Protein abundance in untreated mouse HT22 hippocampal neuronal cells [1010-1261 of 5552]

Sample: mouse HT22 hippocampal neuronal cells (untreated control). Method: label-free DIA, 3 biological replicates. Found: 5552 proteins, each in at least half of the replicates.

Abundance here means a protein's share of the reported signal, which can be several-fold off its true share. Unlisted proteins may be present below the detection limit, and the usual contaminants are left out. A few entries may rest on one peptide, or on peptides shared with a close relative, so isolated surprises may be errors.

Cyp51a1, Lanosterol 14-alpha demethylase — 110 ppm
Nit2, Omega-amidase NIT2 — 110 ppm
Mrps27, Small ribosomal subunit protein mS27 — 110 ppm
Tpt1, Translationally-controlled tumor protein — 110 ppm
Atp6v1e1, V-type proton ATPase subunit E 1 — 110 ppm
Cav2, Caveolin-2 — 110 ppm
Cpne3, Copine-3 — 110 ppm
Ide, Insulin-degrading enzyme — 110 ppm
Copg1, Coatomer subunit gamma-1 — 110 ppm
Pfdn6, Prefoldin subunit 6 — 110 ppm
Erp44, Endoplasmic reticulum resident protein 44 — 110 ppm
Aimp1, Aminoacyl tRNA synthase complex-interacting multifunctional protein 1 — 110 ppm
Msh6, DNA mismatch repair protein Msh6 — 110 ppm
Adh5, Alcohol dehydrogenase class-3 — 110 ppm
Htra2, Serine protease HTRA2, mitochondrial — 110 ppm
Cyb5r1, NADH-cytochrome b5 reductase 1 — 110 ppm
Heatr5a, HEAT repeat-containing protein 5A — 110 ppm, found in 2 of 3
Qdpr, Dihydropteridine reductase — 110 ppm
Rfc2, Replication factor C subunit 2 — 110 ppm
Gng12, Guanine nucleotide-binding protein G(I)/G(S)/G(O) subunit gamma-12 — 110 ppm
Mapk3, Mitogen-activated protein kinase 3 — 110 ppm
Eif4h, Eukaryotic translation initiation factor 4H — 110 ppm
Ddx3y, ATP-dependent RNA helicase DDX3Y — 110 ppm
Rps17, Small ribosomal subunit protein eS17 — 110 ppm
Flot2, Flotillin-2 — 110 ppm
Rdx, Radixin — 110 ppm
Kif4, Chromosome-associated kinesin KIF4 — 110 ppm
Pygb, Glycogen phosphorylase, brain form — 110 ppm
Sord, Sorbitol dehydrogenase — 110 ppm
Cpt1a, Carnitine O-palmitoyltransferase 1, liver isoform — 110 ppm
Nmt1, Glycylpeptide N-tetradecanoyltransferase 1 — 110 ppm
Pcdha9, Protocadherin alpha-9 — 110 ppm, found in 2 of 3
Pitpnb, Phosphatidylinositol transfer protein beta isoform — 100 ppm
Gnas, Guanine nucleotide-binding protein G(s) subunit alpha isoforms short — 100 ppm
Col6a6, Collagen alpha-6(VI) chain — 100 ppm
Gtpbp1, GTP-binding protein 1 — 100 ppm
Rfc5, Replication factor C subunit 5 — 100 ppm
Arhgap1, Rho GTPase-activating protein 1 — 100 ppm
FAM120A, Constitutive coactivator of PPAR-gamma-like protein 1 — 100 ppm
Sf3b6, Splicing factor 3B subunit 6 — 100 ppm
Eea1, Early endosome antigen 1 — 100 ppm
Arl8b, ADP-ribosylation factor-like protein 8B — 100 ppm
Spcs1, Signal peptidase complex subunit 1 — 100 ppm
Rras2, Ras-related protein R-Ras2 — 100 ppm
Tmem165, Putative divalent cation/proton antiporter TMEM165 — 100 ppm
Aaas, Aladin — 100 ppm
Mocs1, Molybdenum cofactor biosynthesis protein 1 — 100 ppm
Ptges2, Prostaglandin E synthase 2 — 100 ppm
Pafah1b1, Platelet-activating factor acetylhydrolase IB subunit beta — 100 ppm
Mtarc2, Mitochondrial amidoxime reducing component 2 — 100 ppm
Nt5c, 5'(3')-deoxyribonucleotidase, cytosolic type — 100 ppm
Eif4g1, Eukaryotic translation initiation factor 4 gamma 1 — 100 ppm
Ifi204, Interferon-activable protein 204 — 100 ppm
Glb1, Beta-galactosidase — 100 ppm
Prpf6, Pre-mRNA-processing factor 6 — 100 ppm
Ppm1g, Protein phosphatase 1G — 100 ppm
Cope, Coatomer subunit epsilon — 100 ppm
Dnah8, Dynein axonemal heavy chain 8 — 100 ppm
Tpm2, Tropomyosin beta chain — 100 ppm
Cops2, COP9 signalosome complex subunit 2 — 100 ppm
Lamp1, Lysosome-associated membrane glycoprotein 1 — 100 ppm
Akr1b8, Aldose reductase-related protein 2 — 100 ppm
Gspt1, Eukaryotic peptide chain release factor GTP-binding subunit ERF3A — 100 ppm
Ephb4, Ephrin type-B receptor 4 — 100 ppm
Fkbp10, Peptidyl-prolyl cis-trans isomerase FKBP10 — 100 ppm
Igf2bp1, Insulin-like growth factor 2 mRNA-binding protein 1 — 100 ppm
Rabl3, Rab-like protein 3 — 100 ppm
Slc12a2, Solute carrier family 12 member 2 — 100 ppm
P4ha2, Prolyl 4-hydroxylase subunit alpha-2 — 100 ppm
Arl2, ADP-ribosylation factor-like protein 2 — 100 ppm
Iars1, Isoleucine--tRNA ligase, cytoplasmic — 100 ppm
Sun2, SUN domain-containing protein 2 — 100 ppm
Fam3c, Protein FAM3C — 99 ppm
Ptcd3, Small ribosomal subunit protein mS39 — 99 ppm
Man2b1, Lysosomal alpha-mannosidase — 99 ppm
Hmgb3, High mobility group protein B3 — 99 ppm
Stx7, Syntaxin-7 — 99 ppm
Acsl4, Long-chain-fatty-acid--CoA ligase 4 — 99 ppm
Snrpa1, U2 small nuclear ribonucleoprotein A' — 99 ppm
Tmed5, Transmembrane emp24 domain-containing protein 5 — 99 ppm
Eif2s2, Eukaryotic translation initiation factor 2 subunit 2 — 99 ppm
Cpsf6, Cleavage and polyadenylation specificity factor subunit 6 — 99 ppm
Bckdk, Branched-chain alpha-ketoacid dehydrogenase kinase — 99 ppm
Hmga1, High mobility group protein HMG-I/HMG-Y — 99 ppm, found in 2 of 3
Cyrib, CYFIP-related Rac1 interactor B — 99 ppm
Actr1a, Alpha-centractin — 99 ppm
Vcam1, Vascular cell adhesion protein 1 — 98 ppm
Psmd14, 26S proteasome non-ATPase regulatory subunit 14 — 98 ppm
Pafah1b2, Platelet-activating factor acetylhydrolase IB subunit alpha2 — 98 ppm
Naga, Alpha-N-acetylgalactosaminidase — 98 ppm
Ppa1, Inorganic pyrophosphatase — 98 ppm
Gfpt1, Glutamine--fructose-6-phosphate aminotransferase [isomerizing] 1 — 98 ppm
Pepd, Xaa-Pro dipeptidase — 98 ppm
Rbpms, RNA-binding protein with multiple splicing — 98 ppm, found in 2 of 3
Itgb6, Integrin beta-6 — 98 ppm, found in 2 of 3
Mrc2, C-type mannose receptor 2 — 98 ppm
H1-4, Histone H1.4 — 98 ppm
Aldh9a1, 4-trimethylaminobutyraldehyde dehydrogenase — 98 ppm
Prpsap1, Phosphoribosyl pyrophosphate synthase-associated protein 1 — 98 ppm
Esyt1, Extended synaptotagmin-1 — 98 ppm
Tmlhe, Trimethyllysine dioxygenase, mitochondrial — 98 ppm
Camk2g, Calcium/calmodulin-dependent protein kinase type II subunit gamma — 97 ppm
Nap1l4, Nucleosome assembly protein 1-like 4 — 97 ppm
Dtymk, Thymidylate kinase — 97 ppm
Ndufb11, NADH dehydrogenase [ubiquinone] 1 beta subcomplex subunit 11, mitochondrial — 97 ppm
Prkar1a, cAMP-dependent protein kinase type I-alpha regulatory subunit — 97 ppm
Cenpe, Centromere-associated protein E — 97 ppm
Ndufs4, NADH dehydrogenase [ubiquinone] iron-sulfur protein 4, mitochondrial — 97 ppm
Csnk2b, Casein kinase II subunit beta — 97 ppm
Gstm5, Glutathione S-transferase Mu 5 — 97 ppm
Ccdc47, PAT complex subunit CCDC47 — 97 ppm
Atad3a, ATPase family AAA domain-containing protein 3A — 97 ppm
Usp14, Ubiquitin carboxyl-terminal hydrolase 14 — 97 ppm
Eif3g, Eukaryotic translation initiation factor 3 subunit G — 97 ppm
Gsr, Glutathione reductase, mitochondrial — 97 ppm
Pdgfrb, Platelet-derived growth factor receptor beta — 97 ppm
Nln, Neurolysin, mitochondrial — 97 ppm
Magoh, Protein mago nashi homolog — 96 ppm
Hars1, Histidine--tRNA ligase, cytoplasmic — 96 ppm
Luc7l3, Luc7-like protein 3 — 96 ppm
Lxn, Latexin — 96 ppm
Actr1b, Beta-centractin — 96 ppm
Col3a1, Collagen alpha-1(III) chain — 96 ppm
Rps27, Small ribosomal subunit protein eS27 — 96 ppm
Pacsin2, Protein kinase C and casein kinase substrate in neurons protein 2 — 96 ppm
Dcakd, Dephospho-CoA kinase domain-containing protein — 96 ppm
Mrps21, Small ribosomal subunit protein bS21m — 95 ppm
Mpc1, Mitochondrial pyruvate carrier 1 — 95 ppm
Pak2, Serine/threonine-protein kinase PAK 2 — 95 ppm
Cnot1, CCR4-NOT transcription complex subunit 1 — 95 ppm
Trim23, E3 ubiquitin-protein ligase TRIM23 — 95 ppm
Stat1, Signal transducer and activator of transcription 1 — 95 ppm
Tapbp, Tapasin — 95 ppm
RTRAF, RNA transcription, translation and transport factor protein — 95 ppm
Cdo1, Cysteine dioxygenase type 1 — 95 ppm
Kpna6, Importin subunit alpha-7 — 95 ppm
Gnpda1, Glucosamine-6-phosphate deaminase 1 — 94 ppm
Cbr1, Carbonyl reductase [NADPH] 1 — 94 ppm
Ppa2, Inorganic pyrophosphatase 2, mitochondrial — 94 ppm
Rpa2, Replication protein A 32 kDa subunit — 94 ppm
Top2b, DNA topoisomerase 2-beta — 94 ppm
Actl6a, Actin-like protein 6A — 94 ppm
Mrpl46, Large ribosomal subunit protein mL46 — 94 ppm
Vbp1, Prefoldin subunit 3 — 94 ppm
L2hgdh, L-2-hydroxyglutarate dehydrogenase, mitochondrial — 94 ppm
Ppp1ca, Serine/threonine-protein phosphatase PP1-alpha catalytic subunit — 94 ppm
Cdk4, Cyclin-dependent kinase 4 — 94 ppm
Sqstm1, Sequestosome-1 — 94 ppm
Ube2m, NEDD8-conjugating enzyme Ubc12 — 94 ppm
Aprt, Adenine phosphoribosyltransferase — 94 ppm
Nudcd2, NudC domain-containing protein 2 — 94 ppm
Timm23, Mitochondrial import inner membrane translocase subunit Tim23 — 93 ppm
Krtcap2, Dolichyl-diphosphooligosaccharide--protein glycosyltransferase subunit KCP2 — 93 ppm
Pdcd11, Protein RRP5 homolog — 93 ppm
Gvin1, Interferon-induced very large GTPase 1 — 93 ppm
Ifitm2, Interferon-induced transmembrane protein 2 — 93 ppm
Sntb2, Beta-2-syntrophin — 93 ppm
Pfdn5, Prefoldin subunit 5 — 93 ppm
Serpinb6, Serpin B6 — 93 ppm
Ube2k, Ubiquitin-conjugating enzyme E2 K — 93 ppm
Npc2, NPC intracellular cholesterol transporter 2 — 92 ppm
Ipo13, Importin-13 — 92 ppm
Map1s, Microtubule-associated protein 1S — 92 ppm
Rfc4, Replication factor C subunit 4 — 92 ppm
Letm1, Mitochondrial proton/calcium exchanger protein — 92 ppm
Myo1b, Unconventional myosin-Ib — 92 ppm
Cers2, Ceramide synthase 2 — 92 ppm
Caprin1, Caprin-1 — 92 ppm
Psmd8, 26S proteasome non-ATPase regulatory subunit 8 — 92 ppm
Ttll12, Tubulin--tyrosine ligase-like protein 12 — 92 ppm
Fermt2, Fermitin family homolog 2 — 92 ppm
Tmed4, Transmembrane emp24 domain-containing protein 4 — 92 ppm
Ndufs8, NADH dehydrogenase [ubiquinone] iron-sulfur protein 8, mitochondrial — 91 ppm
Ap3b1, AP-3 complex subunit beta-1 — 91 ppm
Fam98b, Protein FAM98B — 91 ppm
Adrm1, Proteasomal ubiquitin receptor ADRM1 — 91 ppm
Sf3a1, Splicing factor 3A subunit 1 — 90 ppm
Sh3gl1, Endophilin-A2 — 90 ppm
Slc25a10, Mitochondrial dicarboxylate carrier — 90 ppm
Anxa7, Annexin A7 — 90 ppm
Cand2, Cullin-associated NEDD8-dissociated protein 2 — 90 ppm
Rpa3, Replication protein A 14 kDa subunit — 90 ppm
Ppih, Peptidyl-prolyl cis-trans isomerase H — 90 ppm
Sypl1, Synaptophysin-like protein 1 — 90 ppm
Smc4, Structural maintenance of chromosomes protein 4 — 89 ppm
Timm8a1, Mitochondrial import inner membrane translocase subunit Tim8 A — 89 ppm
Ube2i, SUMO-conjugating enzyme UBC9 — 89 ppm
Chd4, Chromodomain-helicase-DNA-binding protein 4 — 89 ppm
Nup93, Nuclear pore complex protein Nup93 — 88 ppm
Lox, Protein-lysine 6-oxidase — 88 ppm
Dnajc8, DnaJ homolog subfamily C member 8 — 88 ppm
Capns1, Calpain small subunit 1 — 88 ppm
Ufd1, Ubiquitin recognition factor in ER-associated degradation protein 1 — 88 ppm
Cd47, Leukocyte surface antigen CD47 — 88 ppm
Hnrnpul2, Heterogeneous nuclear ribonucleoprotein U-like protein 2 — 88 ppm
Ctsa, Lysosomal protective protein — 88 ppm
RtcA, RNA 3'-terminal phosphate cyclase — 88 ppm
Ddx46, Probable ATP-dependent RNA helicase DDX46 — 88 ppm
Cyp20a1, Cytochrome P450 20A1 — 88 ppm
Pycr1, Pyrroline-5-carboxylate reductase 1, mitochondrial — 88 ppm
Acaca, Acetyl-CoA carboxylase 1 — 87 ppm
Epb41l3, Band 4.1-like protein 3 — 87 ppm
Cars1, Cysteine--tRNA ligase, cytoplasmic — 87 ppm
Nop2, 28S rRNA (cytosine-C(5))-methyltransferase — 87 ppm
Hcfc1, Host cell factor 1 — 87 ppm
Cops6, COP9 signalosome complex subunit 6 — 87 ppm
Sri, Sorcin — 87 ppm
Asl, Argininosuccinate lyase — 87 ppm
Kif5b, Kinesin-1 heavy chain — 87 ppm
Hnrnpul1, Heterogeneous nuclear ribonucleoprotein U-like protein 1 — 86 ppm
Hdhd3, Haloacid dehalogenase-like hydrolase domain-containing protein 3 — 86 ppm
Pfdn2, Prefoldin subunit 2 — 86 ppm
Mrps28, Small ribosomal subunit protein bS1m — 85 ppm
Dnm1l, Dynamin-1-like protein — 85 ppm
Septin9, Septin-9 — 85 ppm
Timm8b, Mitochondrial import inner membrane translocase subunit Tim8 B — 85 ppm
Rab10, Ras-related protein Rab-10 — 85 ppm
Sae1, SUMO-activating enzyme subunit 1 — 85 ppm
Blvra, Biliverdin reductase A — 85 ppm
H6pd, GDH/6PGL endoplasmic bifunctional protein — 85 ppm
Trip10, Cdc42-interacting protein 4 — 85 ppm
Igf2bp2, Insulin-like growth factor 2 mRNA-binding protein 2 — 85 ppm
Vps29, Vacuolar protein sorting-associated protein 29 — 85 ppm
Itga3, Integrin alpha-3 — 85 ppm
Ap1s2, AP-1 complex subunit sigma-2 — 84 ppm
Pfas, Phosphoribosylformylglycinamidine synthase — 84 ppm
Smc3, Structural maintenance of chromosomes protein 3 — 84 ppm
Mlkl, Mixed lineage kinase domain-like protein — 83 ppm
Gbp2, Guanylate-binding protein 2 — 83 ppm
Asf1b, Histone chaperone ASF1B — 83 ppm
Prim2, DNA primase large subunit — 83 ppm
Uso1, General vesicular transport factor p115 — 83 ppm
Dpp3, Dipeptidyl peptidase 3 — 83 ppm
Mthfd2, Bifunctional methylenetetrahydrofolate dehydrogenase/cyclohydrolase, mitochondrial — 83 ppm
Psmb6, Proteasome subunit beta type-6 — 83 ppm
Cyfip1, Cytoplasmic FMR1-interacting protein 1 — 83 ppm
Lamtor4, Ragulator complex protein LAMTOR4 — 82 ppm
Hm13, Signal peptide peptidase — 82 ppm
Acadsb, Short/branched chain specific acyl-CoA dehydrogenase, mitochondrial — 82 ppm
Acp2, Lysosomal acid phosphatase — 82 ppm
Nceh1, Neutral cholesterol ester hydrolase 1 — 82 ppm
Mrpl22, Large ribosomal subunit protein uL22m — 82 ppm
Macroh2a1, Core histone macro-H2A.1 — 82 ppm
Csnk1a1, Casein kinase I isoform alpha — 82 ppm
Stub1, E3 ubiquitin-protein ligase CHIP — 82 ppm
Uba3, NEDD8-activating enzyme E1 catalytic subunit — 82 ppm
Gla, Alpha-galactosidase A — 82 ppm
Vamp2, Vesicle-associated membrane protein 2 — 81 ppm
Tmed2, Transmembrane emp24 domain-containing protein 2 — 81 ppm
Ndufb9, NADH dehydrogenase [ubiquinone] 1 beta subcomplex subunit 9 — 81 ppm
Nsun2, RNA cytosine C(5)-methyltransferase NSUN2 — 81 ppm
Ctsz, Cathepsin Z — 81 ppm